## APOF (Apolipoprotein F), Homo sapiens

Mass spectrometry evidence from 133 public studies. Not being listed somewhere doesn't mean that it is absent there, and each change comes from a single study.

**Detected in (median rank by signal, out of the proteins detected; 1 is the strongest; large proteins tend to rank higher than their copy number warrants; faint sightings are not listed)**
  blood plasma (Homo sapiens with Severe acute respiratory syndrome coronavirus 2)	#82 of 290 (1 study)
  aortic valve	#400 of 3800 (1 study)
  blood plasma	#170 of 370 (47 studies, middle half 130 to 200)
  blood serum	#170 of 390 (23 studies, middle half 130 to 210)
  carotid atherosclerotic plaque	#590 of 4400 (1 study)
  dermal interstitial fluid	#260 of 480 (1 study)
  surgical drain fluid	#500 of 1700 (1 study)
  synovial fluid	#270 of 490 (1 study)
  urine	#660 of 1900 (4 studies, 300 to 1300)
  cerebrospinal fluid	#570 of 1100 (5 studies, 360 to 1100)
  aqueous humor	#720 of 1500 (2 studies, 620 to 810)
  lymph node perfusate	#780 of 1500 (1 study)
  femoral artery	#1200 of 3600 (1 study)
  naive T cells	#1700 of 5400 (1 study)
  ovarian tumor	#2600 of 8900 (1 study)
  tear fluid	#1500 of 3000 (3 studies, 770 to 1600)
  monocytes	#1500 of 3000 (1 study)
  bronchoalveolar lavage fluid	#1600 of 3300 (2 studies, 1300 to 2000)
  breast	#2500 of 7300 (1 study)
  intestine	#1400 of 2200 (1 study)
  liver	#2800 of 5900 (2 studies, 2100 to 3400)
  meninges	#2000 of 3100 (1 study)
  blood	#2200 of 3400 (1 study)
  head and neck squamous cell carcinoma tumor	#4500 of 9200 (1 study)
  liver metastasis	#4800 of 7000 (1 study)
  colorectal tumor	#6800 of 10000 (1 study)

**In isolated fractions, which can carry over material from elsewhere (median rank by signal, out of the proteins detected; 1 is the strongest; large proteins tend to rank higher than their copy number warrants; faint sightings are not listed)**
  blood plasma, HDL	#46 of 200 (1 study)
  blood plasma, depleted of abundant proteins	#180 of 1200 (14 studies, middle half 160 to 270)
  blood serum, depleted of abundant proteins	#210 of 870 (7 studies, 130 to 350)
  blood plasma, extracellular vesicles	#310 of 1700 (2 studies, 130 to 490)
  ascites, extracellular vesicles	#310 of 1600 (2 studies, 160 to 470)
  wound fluid, peptide fraction (<30 kDa filtrate)	#240 of 840 (1 study)
  amniotic fluid, extracellular vesicles	#560 of 3400 (2 studies, 490 to 630)

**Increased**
  wild-type toxigenic S. Typhi infection at diagnosis vs baseline before infection — immunodepleted blood plasma of adult volunteers in a typhoid challenge study — 2.6x (n=10)
  3 months postpartum vs third trimester of pregnancy — serum from mothers in a mother-infant cohort — 1.8x (n=22)
  subarachnoid hemorrhage vs control — cerebrospinal fluid from human patients — 4.2x (n=4)
  2 days after wounding vs 1 day after wounding — full-thickness skin biopsies from leg wounds of healthy older adults — 1.6x (n=14)
  7 days after wounding vs 1 day after wounding — full-thickness skin biopsies from leg wounds of healthy older adults — 1.5x (n=14)
  reconditioning with whole blood vs decellularized — tissue-engineered human veins — 4.8x (n=15)

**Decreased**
  term vs second trimester gestation — extracellular vesicles isolated from human amniotic fluid — 7x (n=6)
  3 months after liposomal amphotericin B treatment vs active disease before treatment — plasma-derived extracellular vesicles from patients with visceral leishmaniasis — 2.2x (n=3, technical repeats)
  triple-negative breast tumor vs matched adjacent non-tumor tissue — surgically resected breast tissue from patients with triple-negative breast cancer — 7.2x (n=9)

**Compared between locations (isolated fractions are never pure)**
  extracellular vesicles vs neat plasma — Homo sapiens blood plasma — 14x lower (n=2, technical repeats)